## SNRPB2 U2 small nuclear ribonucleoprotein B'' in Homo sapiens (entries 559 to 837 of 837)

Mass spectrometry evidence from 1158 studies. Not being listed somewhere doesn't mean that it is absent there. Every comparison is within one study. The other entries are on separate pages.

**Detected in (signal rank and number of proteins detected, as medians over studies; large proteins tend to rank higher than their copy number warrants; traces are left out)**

• RC-K8 cells [rank 2800 of 7800 (1 study)]
• ARPE-19 cells [rank 2600 of 6600 (2 studies, 2100 to 3000)]
• A-498 cells [rank 2300 of 5300 (2 studies, 2200 to 2400)]
• intestinal epithelial cell monolayers [rank 2300 of 5500 (1 study)]
• HepaRG cells [rank 1600 of 2400 (1 study)]
• bile duct [rank 2200 of 4600 (1 study)]
• sonicate fluid [rank 1700 of 2700 (1 study)]
• anterior lens capsule [rank 2400 of 5500 (1 study)]
• SU-DIPGXIII cells [rank 1600 of 2600 (1 study)]
• BT-20 cells [rank 2500 of 6000 (2 studies, 2000 to 3000)]
• iPSC-derived macrophages [rank 2200 of 4500 (4 studies, 1300 to 3200)]
• circulating osteoprogenitor cells [rank 1700 of 2900 (1 study)]
• RPTEC/TERT1 cells [rank 2000 of 4000 (1 study)]
• bronchoalveolar lavage fluid [rank 2200 of 4600 (1 study)]
• GAMG cells [rank 2700 of 7000 (2 studies, 1300 to 4100)]
• HCCLM3 cells [rank 2500 of 5800 (1 study)]
• epidermal keratinocytes [rank 1900 of 3400 (2 studies, 1400 to 2400)]
• GP2d cells [rank 2500 of 6200 (1 study)]
• craniopharyngioma [rank 2400 of 5300 (1 study)]
• KYSE-270 cells [rank 3000 of 8300 (1 study)]
• MNT-1 cells [rank 2500 of 5800 (2 studies)]
• cerebral cortex [rank 2500 of 6100 (2 studies, 1600 to 3500)]
• skull bone marrow [rank 2100 of 4300 (1 study)]
• WaGa cells (Homo sapiens with Merkel cell polyomavirus) [rank 2100 of 4200 (1 study)]
• stem cell-derived cardiomyocyte aggregates [rank 2100 of 4000 (1 study)]
• pancreatic tumor epithelium [rank 1900 of 3200 (1 study)]
• PC-3 and PC-3M cells [rank 1700 of 2600 (1 study)]
• skull [rank 2200 of 4200 (2 studies, 1800 to 2500)]
• iPSC-derived podocytes [rank 1900 of 3400 (1 study)]
• hepatocyte spheroids [rank 1900 of 3100 (2 studies, 1700 to 2000)]
• HMEC-1 cells [rank 1900 of 3300 (1 study)]
• DKFZ-BT40 cells [rank 2500 of 5600 (1 study)]
• bone marrow plasma cells [rank 2400 of 4900 (2 studies, 1000 to 3700)]
• bone marrow mesenchymal stem cells [rank 2500 of 5500 (2 studies)]
• fibroblasts (Homo sapiens with Murine respirovirus) [rank 2900 of 7300 (1 study)]
• cancer-associated fibroblasts [rank 2800 of 6700 (2 studies, 2500 to 3000)]
• thyroid gland [rank 2200 of 4100 (2 studies, 1900 to 2500)]
• H1975 cells [rank 1900 of 3000 (1 study)]
• ABC-1 cells [rank 2000 of 3300 (1 study)]
• Patu-T cells [rank 1800 of 2800 (1 study)]
• honeycomb cyst airway [rank 2000 of 3500 (1 study)]
• MDA-MB-415 cells [rank 2200 of 4000 (1 study)]
• adipose tissue mast cells [rank 1900 of 3000 (1 study)]
• myoblasts [rank 2000 of 3400 (1 study)]
• HEK293A cells [rank 2300 of 4400 (1 study)]
• osteoblasts [rank 2900 of 7100 (1 study)]
• DKFZ-BT66 cells [rank 2600 of 5700 (1 study)]
• MKL-1 cells (Homo sapiens with Merkel cell polyomavirus) [rank 2200 of 3900 (1 study)]
• THP-1 cells (Homo sapiens with Mycobacterium marinum) [rank 1900 of 3100 (1 study)]
• cartilage chondrocytes [rank 2000 of 3100 (1 study)]
• pelvis bone marrow [rank 2600 of 5500 (1 study)]
• 3D bone model [rank 2100 of 3300 (1 study)]
• hepatocytes [rank 2300 of 4300 (6 studies, 1600 to 3700)]
• brainstem organoids [rank 2000 of 3000 (1 study)]
• monocyte-derived macrophages [rank 2700 of 5700 (7 studies, 760 to 3300)]
• mitral valve [rank 2000 of 3000 (1 study)]
• ovarian clear cell carcinoma cells [rank 2800 of 6100 (1 study)]
• kidney tubular epithelial cells [rank 3500 of 9200 (1 study)]
• synovial membrane [rank 3000 of 7000 (1 study)]
• liver spheroids [rank 2800 of 5900 (1 study)]
• NCI-H1568 cells [rank 3100 of 7200 (1 study)]
• foreskin fibroblasts [rank 2000 of 3000 (3 studies, 1000 to 2300)]
• cervical squamous cell carcinoma cells [rank 2900 of 6300 (1 study)]
• blood neutrophils [rank 2300 of 3900 (6 studies, 1300 to 2600)]
• CD4+CCR6+ T cells [rank 2600 of 5000 (1 study)]
• brain [rank 2600 of 4900 (4 studies, 2100 to 3500)]
• patient-derived tumoroids [rank 3000 of 6600 (1 study)]
• HLE-B3 cells [rank 2500 of 4600 (1 study)]
• epidermis of skin equivalent [rank 2300 of 3700 (1 study)]
• myoblasts (Homo sapiens with Zika virus) [rank 2100 of 3300 (1 study)]
• ovarian carcinoma [rank 2500 of 4400 (1 study)]
• placental villi [rank 2100 of 3200 (1 study)]
• heart left ventricle [rank 3100 of 6800 (2 studies, 2500 to 3700)]
• MCF7 and T47D cells [rank 3300 of 7400 (1 study)]
• OE19 cells [rank 2200 of 3200 (1 study)]
• retinal pigment epithelium [rank 3200 of 7100 (1 study)]
• bone marrow stromal stem cells [rank 2300 of 3700 (1 study)]
• liver [rank 2800 of 5100 (11 studies, middle half 2200 to 3000)]
• Caki-2 cells [rank 2200 of 3300 (1 study)]
• SU.86.86 cells [rank 3400 of 7900 (1 study)]
• jejunal enterocytes [rank 3100 of 6200 (1 study)]
• AML blasts [rank 3000 of 5800 (2 studies, 1700 to 4200)]
• iPSC-derived cardioids [rank 2700 of 4600 (1 study)]
• MRC-5 cells [rank 2700 of 4700 (2 studies, 1400 to 4000)]
• lentoid bodies [rank 3700 of 8700 (1 study)]
• mesangial cells [rank 3300 of 6800 (1 study)]
• high-grade glioma [rank 2700 of 4600 (1 study)]
• THP-1 macrophages (Homo sapiens with Vaccinia virus) [rank 3400 of 7200 (1 study)]
• kidney tubulointerstitium [rank 3300 of 6800 (1 study)]
• gingival fibroblasts (Homo sapiens with Human alphaherpesvirus 1) [rank 2900 of 5200 (1 study)]
• mesenchymal stem cells [rank 3200 of 6300 (3 studies, 1500 to 3700)]
• iPSC-derived neuronal cells [rank 3500 of 7600 (1 study)]
• iPSC-derived astrocytes [rank 3400 of 6800 (4 studies, 1500 to 4200)]
• HFFF-TERT fibroblasts (Homo sapiens with human cytomegalovirus) [rank 3500 of 7300 (1 study)]
• cultured breast cell line [rank 3400 of 6900 (1 study)]
• synovial fibroblasts [rank 2600 of 4100 (2 studies, 1100 to 4100)]
• metastatic pancreatic ductal adenocarcinoma tumor [rank 3400 of 7000 (1 study)]
• jejunal enteroids [rank 3400 of 6700 (1 study)]
• hepatic stellate cells [rank 3300 of 6400 (1 study)]
• endometrium [rank 2600 of 4000 (1 study)]
• prefrontal cortex [rank 3800 of 8500 (1 study)]
• dental pulp stem cells [rank 2700 of 4400 (1 study)]
• dentate gyrus [rank 2900 of 4900 (1 study)]
• trophoblast stem cells [rank 2800 of 4400 (1 study)]
• TT cells [rank 3800 of 8100 (1 study)]
• 2-cell embryo [rank 3400 of 6100 (1 study)]
• jejunal mucosa [rank 3500 of 6400 (1 study)]
• heart [rank 2900 of 4400 (1 study)]
• right atrium [rank 3200 of 5200 (2 studies, 3000 to 3400)]
• left ventricle [rank 3500 of 6200 (3 studies, 2900 to 3900)]
• bone marrow mesenchymal stromal cells [rank 3200 of 4800 (2 studies, 2300 to 4000)]
• germinal vesicle oocytes [rank 3500 of 6000 (1 study)]
• NCI-H929 cells [rank 4200 of 8500 (1 study)]
• MEL202 R625G-DEG cells [rank 4100 of 7900 (1 study)]
• thoracic aorta [rank 3900 of 6800 (1 study)]
• JJN-3 cells [rank 4400 of 8400 (1 study)]
• skin organoid epidermis [rank 4000 of 7100 (1 study)]
• pleura [rank 3600 of 5500 (1 study)]
• MRC-5 cells (Homo sapiens with Simian adenovirus Y25 with Severe acute respiratory syndrome coronavirus 2) [rank 3800 of 5900 (1 study)]
• COR-L24 cells [rank 4600 of 8500 (1 study)]
• organotypic epidermis [rank 4100 of 6700 (1 study)]
• placenta barrier model [rank 4200 of 7000 (1 study)]
• left atrium [rank 3700 of 5300 (1 study)]
• interventricular septum [rank 3800 of 5400 (1 study)]
• iPSC-derived retinal pigment epithelium [rank 4400 of 7600 (1 study)]
• HUVEC-CS cells [rank 4000 of 5900 (1 study)]
• myocardium [rank 4100 of 6000 (1 study)]
• adrenal gland [rank 4500 of 6900 (2 studies, 4200 to 4900)]
• LM2 cells [rank 4900 of 7100 (1 study)]

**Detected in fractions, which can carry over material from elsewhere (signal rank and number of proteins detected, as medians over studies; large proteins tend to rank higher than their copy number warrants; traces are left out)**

• SH-SY5Y cells, cell surface [rank 210 of 2300 (1 study)]
• stomach, ultrafiltrate below 10 kDa [rank 200 of 1700 (1 study)]
• Jurkat cells, nucleus [rank 220 of 1900 (1 study)]
• HEK293 cells, Sarkosyl-soluble fraction [rank 290 of 3300 (1 study)]
• REH cells, nucleus [rank 190 of 1400 (1 study)]
• HEK293F cells, nucleus [rank 400 of 5100 (1 study)]
• HEK293 cells, nucleoplasm [rank 390 of 4000 (1 study)]
• pancreatic cancer cell lines, nucleus [rank 340 of 2800 (1 study)]
• HEK293 cells, nucleus [rank 220 of 1200 (1 study)]
• U2OS cells, microtubule-enriched residue [rank 410 of 2800 (1 study)]
• foreskin fibroblasts, nucleus [rank 520 of 4500 (1 study)]
• HEK293 cells, chromatin [rank 550 of 4500 (1 study)]
• HL-60 cells, nucleus [rank 360 of 1900 (1 study)]
• IMR-90 cells, soluble fraction [rank 700 of 7100 (1 study)]
• U2OS cells, nucleus [rank 410 of 2300 (2 studies, 330 to 490)]
• rhabdomyosarcoma cells, membranes [rank 570 of 4500 (1 study)]
• HCT116 cells, nucleus [rank 510 of 3500 (3 studies, 480 to 1300)]
• HEK293T cells, microsomes [rank 690 of 6400 (1 study)]
• HEK293F cells, sucrose cushion pellet [rank 390 of 2000 (1 study)]
• HAP1 cells, nucleus [rank 430 of 2400 (1 study)]
• KM12L4a cells, culture medium [rank 480 of 2700 (1 study)]
• A549 cells, nucleus [rank 360 of 1500 (1 study)]
• KBM-7 cells, chromatin [rank 540 of 3200 (1 study)]
• SU-DHL-5 cells, chromatin [rank 600 of 3400 (1 study)]
• MDS-L cells, nucleus [rank 520 of 2400 (1 study)]
• myeloma plasma cells, cell surface [rank 480 of 2000 (1 study)]
• BLaER1 cells, chromatin [rank 820 of 4800 (1 study)]
• naive pluripotent stem cells, chromatin [rank 940 of 5600 (1 study)]
• U2OS cells, chromatin [rank 780 of 3600 (2 studies, 520 to 1000)]
• fibroblasts, nucleus [rank 1100 of 6600 (1 study)]
• MEG-01 cells, secretome [rank 670 of 2300 (1 study)]
• fibroblasts, nucleus (Homo sapiens with Murine respirovirus) [rank 1100 of 6600 (1 study)]
• MCF7 cells, extracellular vesicles [rank 750 of 2600 (1 study)]
• MDA-MB-231 cells, nucleus [rank 1000 of 4600 (1 study)]
• Jurkat cells, extracellular vesicles [rank 970 of 4100 (2 studies, 630 to 1300)]
• IMR-90 cells, insoluble fraction [rank 1300 of 7300 (1 study)]
• kidney organoids, extracellular matrix [rank 960 of 3500 (1 study)]
• kidney organoids, cellular fraction [rank 1000 of 4100 (1 study)]
• KE-37 cells, centrosomes [rank 900 of 3000 (1 study)]
• SW480 cells, culture medium [rank 1200 of 5100 (1 study)]
• RPE1 cells, chromatin [rank 1200 of 4600 (1 study)]
• iPSC-derived cardiac fibroblast matrix, decellularized extracellular matrix [rank 1300 of 5700 (1 study)]
• K562 cells, NP-40-soluble fraction [rank 1400 of 5400 (1 study)]
• NGP cells, plasma membrane [rank 1500 of 5500 (1 study)]
• LS1034 cells, culture medium [rank 1600 of 5700 (1 study)]
• glioblastoma cells, mitochondria-associated membranes [rank 2100 of 7500 (1 study)]

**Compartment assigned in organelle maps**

• nucleus [U2OS cells, NCI-H1975 cells, NCI-H2009 cells, NCI-H727 cells, HEK293 cells, SGBS preadipocytes, THP-1 cells, iNeurons, HCT116 cells, CFBE41o- cells]

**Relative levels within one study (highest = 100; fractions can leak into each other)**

• RKO cells 100, induced pluripotent stem cells 60, HT-29 cells 47
• KYSE-270 cells 100, SU.86.86 cells 75, TT cells 64, COR-L24 cells 41
• embryonic stem cells 100, 2102Ep cells 80, foreskin fibroblasts 32
• HEK293T cells 100, HCT116 cells 94, U2OS cells 64, RPE1 cells 54
• HepG2 cells 100, Huh7 cells 99, HuH-6 cells 95, PLC/PRF/5 cells 90, down to SNU-387 cells 37
• SW1990 cells 100, MIA PaCa-2 cells 61, Panc 10.05 cells 56, AsPC-1 cells 30, down to HPAC cells 20
• HepG2 cells 100, Huh7 cells 99, Huh-6 cells 95, HuH-1 cells 90, down to SNU-387 cells 37
• NCI-H23 cells culture medium 100, NCI-H1975 cells culture medium 62, NCI-H1437 cells culture medium 46
• fractions of HEK293T cells: microsomes 100, whole 52, REEP5-positive ER membrane vesicles 21
• fractions of HEK293T cells: microsomes 100, whole 47, SEC61b-positive ER membrane vesicles 20

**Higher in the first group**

• HIV-1 and SARS-CoV-2 co-infection vs mock — primary human brain astrocytes cultured from healthy cortical tissue — 1.4-fold (n=3)
• neoplastic parenchyma vs histologically healthy acinar parenchyma — microdissected parenchymal regions of pancreas from pancreatic ductal adenocarcinoma patients — 3.5-fold (n=9)
• iPSC 201B7 vs parental dermal fibroblasts — human induced pluripotent stem cells 201B7 vs human dermal fibroblasts HDF1388 in culture — 3.1-fold (n=3)
• hepatocellular carcinoma tumor vs adjacent non-tumor tissue — liver tissue from patients with hepatocellular carcinoma — 1.7-fold (n=124)
• hepatocellular carcinoma tumor vs matched adjacent non-tumor tissue — liver tissue of hepatocellular carcinoma patients — 1.7-fold (n=8)
• formalin-fixed paraffin-embedded vs fresh frozen preservation — WHO grade I meningioma tumour tissue from patients — 1.5-fold (n=8)
• 100 nM crenolanib vs DMSO control — extracellular vesicles secreted by human MOLM-14 acute myeloid leukemia cells — 1.4-fold (n=3)
• cisplatin-induced drug-resistant cells vs parental — single human PC3 prostate cancer cells — 1.7-fold (n=72)
• 48 h after enzymatic dissociation vs undissociated monolayer — human induced pluripotent stem cell-derived retinal pigment epithelium monolayers — 1.3-fold (n=3)
• IFN-γ (24 h) vs untreated control at 24 h — human U-2 OS osteosarcoma cells — 3.9-fold (n=3)
• TNF plus Smac mimetic plus IDN-6556 (7 h) vs untreated — culture supernatant of human U937 cells — 3.1-fold (n=4)

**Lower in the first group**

• cortical organoids (IDMA medium) vs undifferentiated iPSCs — 10-week cortical organoids differentiated from human induced pluripotent stem cells vs human induced pluripotent stem cells (UCLiOO017-A-1 line) — 1.6-fold (n=3)
• cortical organoids (BrainPhys medium) vs undifferentiated iPSCs — 10-week cortical organoids differentiated from human induced pluripotent stem cells vs human induced pluripotent stem cells (UCLiOO017-A-1 line) — 4.1-fold (n=3)
• 60 days of differentiation vs undifferentiated stem cells — human neocortex-derived neuroepithelial stem cell cultures — 2.1-fold (n=3)
• 90 days of differentiation vs undifferentiated stem cells — human neocortex-derived neuroepithelial stem cell cultures — 2.1-fold (n=3)
• 120 days of differentiation vs undifferentiated stem cells — human neocortex-derived neuroepithelial stem cell cultures — 2-fold (n=2)
• CSC-enriched spheroids in serum-free 3D culture vs adherent parental cells in serum-containing medium — human HCT116 colorectal cancer cells — 2.1-fold (n=3)
• formalin fixation vs fresh-frozen, 120 min heat incubation — human HEK293 cells — 2.7-fold (n=4)
• ionizing radiation-induced senescence vs proliferating cells — human hTERT RPE-1 retinal pigment epithelial cells — 2.1-fold (n=4)
• day 7 vs day 0 of differentiation — human imBMEP-A immortalized bone marrow erythroid progenitor cells — 1.7-fold (n=8)
• day 8 vs day 0 of neuronal differentiation — H9 human embryonic stem cells differentiating into induced neurons by NGN2 induction — 1.5-fold (n=2)
• day 10 vs day 0 of neuronal differentiation — H9 human embryonic stem cells differentiating into induced neurons by NGN2 induction — 1.4-fold (n=2)
• day 12 vs day 0 of neuronal differentiation — H9 human embryonic stem cells differentiating into induced neurons by NGN2 induction — 1.3-fold (n=2)
• day 40 neurons vs undifferentiated iPSCs — human iPSC-derived NGN2-induced glial-free excitatory neurons (igNeurons) differentiated from iPSCs — 3.1-fold (n=3)
• day 7 of neuronal induction vs undifferentiated iPSCs — human iPSC-derived cells carrying doxycycline-inducible NGN2, cultured feeder-free — 1.7-fold (n=3)
• day 14 of neuronal induction vs undifferentiated iPSCs — human iPSC-derived cells carrying doxycycline-inducible NGN2, cultured feeder-free — 1.7-fold (n=3)
• day 60 vs day 5 of maturation, wild type — human iPSC-derived cardiomyocytes — 8-fold (n=3)
• iPSC-derived endothelial cells (day 21) vs undifferentiated iPSCs — human iPSC-derived endothelial cells vs human induced pluripotent stem cells — 2-fold (n=3)
• day 10 of neuronal differentiation vs undifferentiated iPSCs — human KOLF2.1J iPSCs differentiated into neurons in culture — 1.9-fold (n=5)
• day 14 of neuronal differentiation vs undifferentiated iPSCs — human KOLF2.1J iPSCs differentiated into neurons in culture — 3.3-fold (n=5)
• day 21 of neuronal differentiation vs undifferentiated iPSCs — human KOLF2.1J iPSCs differentiated into neurons in culture — 4.6-fold (n=5)
• day 28 of neuronal differentiation vs undifferentiated iPSCs — human KOLF2.1J iPSCs differentiated into neurons in culture — 4-fold (n=5)
• day 1 vs day 0 of doxycycline-induced NGN3 differentiation — human NGN3-inducible iPSC-derived neurons (NGN3m line) differentiated in culture — 2.1-fold (n=3)
• day 3 vs day 0 of doxycycline-induced NGN3 differentiation — human NGN3-inducible iPSC-derived neurons (NGN3m line) differentiated in culture — 1.7-fold (n=3)
• day 5 vs day 0 of doxycycline-induced NGN3 differentiation — human NGN3-inducible iPSC-derived neurons (NGN3m line) differentiated in culture — 1.6-fold (n=3)
• day 13 of differentiation vs day 0 iPSCs — human Ff-I01 iPSCs differentiated into hepatocyte-like cells in 2D culture — 1.3-fold (n=3)
• day 21 of differentiation vs day 0 iPSCs — human Ff-I01 iPSCs differentiated into hepatocyte-like cells in 2D culture — 1.4-fold (n=3)
• apical-out suspension culture vs Matrigel culture, both in differentiation medium for 6 days — human jejunal enteroids derived from adult stem cells — 2.6-fold (n=4)
• ATP6V1E1 knockdown vs non-targeting control — lysosomes isolated by Lyso-IP from human K562 CRISPRi cells (total lysosomal extract) — 1.5-fold (n=3)
• TGF-β1 (72 h) vs untreated — culture medium of human kidney PDGFRβ+ mesenchymal cells — 1.5-fold (n=3)
• MALAT1 knockdown vs negative control — human LM3 hepatocellular carcinoma cells — 1.6-fold (n=3)
• day 15 of differentiation vs day 0, wild type — human LUHMES cells differentiated towards neurons in culture — 1.6-fold (n=3)
• M2 macrophages vs monocytes — monocyte-derived myeloid cells from healthy human blood donors vs monocytes from healthy human blood donors — 2.2-fold (n=3)
• palbociclib (7 days) vs DMSO, in serum-containing medium — human MDA-MB-231 breast cancer cells — 2.3-fold (n=2)
• palbociclib (7 days) vs DMSO, serum-free medium for the last 24 h — human MDA-MB-231 breast cancer cells — 1.8-fold (n=3)
• differentiation time point 10 vs time point 1 — human iPSC-derived patterned motor neurons — 5.2-fold (n=2)
• PC3 prostate cancer cells vs benign RWPE-1 cells, both in MEM — human PC3 prostate cancer cells vs human RWPE-1 benign prostate epithelial cells — 1.5-fold (n=3)
• day 8 vs day 0 of neuronal induction, 2D culture — human ReNcell neural stem cells differentiated into neurons — 1.8-fold (n=2)
• day 18 vs day 0 of neuronal induction, 2D culture — human ReNcell neural stem cells differentiated into neurons — 1.9-fold (n=2)
• day 18 vs day 0 of neuronal induction, 3D culture — human ReNcell neural stem cells differentiated into neurons — 3.3-fold (n=2)
• 10-fold excess cysteine vs complete medium (24 h) — human SKBR3 cells — 1.6-fold (n=3)
• DON vs untreated — human U937 promonocytic cells — 1.4-fold (n=3)
• DON plus prostratin vs untreated — human U937 promonocytic cells — 1.4-fold (n=3)
• reconditioning with whole blood vs decellularized — tissue-engineered human veins — 1.3-fold (n=15)

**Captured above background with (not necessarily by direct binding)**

• FLAG-AK2 pull-down vs empty vector pull-down, both SDA crosslinked in cells — anti-FLAG pull-downs from human 293 cells transfected with FLAG-AK2 vs anti-FLAG pull-downs from human 293 cells transfected with empty vector — 5.9-fold (n=3)
• HA-SARS-CoV ORF9b pull-down vs control pull-down — anti-HA pull-downs from human A549 cells expressing HA-tagged viral proteins — 3.5-fold (n=4)
• DHX15 pull-down vs control IgG — immunoprecipitates from cultured human cells carrying a control Renilla sgRNA — 20-fold (n=3)
• ADAR1 p110 EAA mutant bait vs GFP control bait, interferon treated — tagged-bait pull-downs from human Flp-In T-REx 293 cells — quantified only in p110 EAA IFN (n=3)
• RBM42-APEX2 pull-down vs parental control without APEX2, both etoposide-treated — streptavidin pull-downs of biotinylated nuclear proteins from human HCT116 cells — quantified only in RBM42-APEX2 etoposide (n=3)
• ZC3H4-TurboID pull-down vs wild-type control pull-down — streptavidin pull-downs from human HCT116 cells — 7.3-fold (n=5)
• TTC33-EGFP pull-down vs non-tagged control — anti-GFP pull-downs from human HEK293-derived cells — quantified only in TTC33-EGFP (n=3)
• MBP-TTC33 pull-down vs empty-vector control — pull-downs from human HEK293 cells — 67-fold (n=2)
• hydroxylamine-treated (S-palmitoylated protein enrichment) vs no hydroxylamine control — acyl-biotin exchange streptavidin pull-downs from human HEK293 cells — quantified only in hydroxylamine (n=4)
• H1.2 pull-down vs beads only — Strep-tag pull-downs from human HEK293T cell lysate with recombinant H1.2 bait vs Strep-tag pull-downs from human HEK293T cell lysate with no bait protein — 14-fold (n=3)
• Af1521 beads vs empty beads, with wild-type PARP14 expressed — Af1521 macrodomain pull-downs from human HEK293T cells expressing YFP-PARP14 vs empty control-bead pull-downs from human HEK293T cells expressing YFP-PARP14 — 2.2-fold (n=5, technical repeats)
• Af1521 beads vs empty beads, with macrodomain 1 mutant PARP14 expressed — Af1521 macrodomain pull-downs from human HEK293T cells expressing YFP-PARP14 vs empty control-bead pull-downs from human HEK293T cells expressing YFP-PARP14 — 2.6-fold (n=5, technical repeats)
• GFP-PP1-NIPP1 pull-down vs GFP alone — anti-GFP pull-downs from human HEK293T cells — 4.5-fold (n=3)
• probe BG135 pull-down vs control beads — streptavidin bead pull-downs from lysate of human INA-6 myeloma cells — quantified only in probe BG135 (n=3)
• MBD3-3xFLAG pull-down vs untagged control pull-down — anti-FLAG pull-downs from nuclear extract of human induced pluripotent stem cells — quantified only in MBD3-FLAG (n=3)
• anti-FUS IP vs anti-Flag control IP, wild-type, arsenite-stressed — immunoprecipitates from human induced pluripotent stem cells — quantified only in WT arsenite FUS IP (n=3)
• wild-type FUS-eGFP pull-down vs untargeted control pull-down — anti-GFP pull-downs from human iPSC-derived neurons — quantified only in FUS WT (n=3)
• CDK11 pull-down vs rabbit IgG, DMSO-treated cells — pull-downs from nuclear and chromatin lysates of human THP-1 cells — quantified only in CDK11 DMSO (n=3)
• CDK11 pull-down vs rabbit IgG, OTS964-treated cells — pull-downs from nuclear and chromatin lysates of human THP-1 cells — quantified only in CDK11 OTS964 (n=3)
• MCL1 pull-down vs control IgG, in HUWE1 siRNA cells — immunoprecipitates from human U2OS cells — 2.6-fold (n=3)

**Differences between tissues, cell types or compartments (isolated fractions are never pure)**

• embryonal carcinoma cells vs foreskin fibroblasts — Homo sapiens — 2.6-fold higher (n=3)
• primary adipocytes vs stromal vascular fraction — Homo sapiens — 2.7-fold lower (n=7)
• nucleus vs cytosol, resting cells — Homo sapiens CD4+ T cells — 2.9-fold higher (n=3)
• isolated cerebral vessels vs bulk cortical tissue — cortical brain tissue of healthy adult humans — 3.2-fold higher (n=4)
• nucleus vs cytoplasm in mock-infected cells — Homo sapiens cultured cells — 13-fold higher (n=4)
• embryonic stem cells vs foreskin fibroblasts — Homo sapiens — 3.2-fold higher (n=3)
• foreskin fibroblasts vs H9 embryonic stem cells — Homo sapiens — 1.5-fold lower (n=3)
• foreskin fibroblasts vs HS980 embryonic stem cells — Homo sapiens — 1.6-fold lower (n=3)
• nuclear vs cytoplasmic fraction, mock-infected — Homo sapiens foreskin fibroblasts — 21-fold higher (n=3)
• nuclear fraction vs cytoplasmic fraction — Homo sapiens HEK293F cells — 8.4-fold higher (n=4)
• microsomes vs cell lysate — human HEK293T cells expressing cleavable epitope-tagged REEP5 — 1.8-fold higher (n=3)
• microsomes vs cell lysate — human HEK293T cells expressing cleavable epitope-tagged SEC61b — 2-fold higher (n=3)
• HUVECs vs iPSCs — Homo sapiens — 2.7-fold lower (n=3)
• 100,000 g pellet vs 10,000 g pellet — extracellular vesicles from conditioned medium of human Jurkat cells — 2.1-fold lower (n=3)
• CD44-negative GLAST-negative oligodendrocyte-like cells vs CD44-positive GLAST-positive astrocyte-like cells — sorted cells of the IDH1-mutant astrocytoma-derived line LGG275 after growth factor withdrawal — 1.6-fold higher (n=3)
• low-density vs normal-density neutrophils, both from G-CSF-treated donors — Homo sapiens — 2.6-fold higher (n=6)
• RKO cells vs iPSCs — Homo sapiens — 1.7-fold higher (n=3)

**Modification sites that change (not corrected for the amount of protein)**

• K122 acetylation (P08579): MS-275 (3 µM, 24 h) vs untreated — human HAP1 cells — 1.5-fold higher (n=3)
• K122 acetylation (P08579): HDAC3 knockout with catalytically inactive HDAC3 vs wild type — human HAP1 cells — 1.3-fold higher (n=3)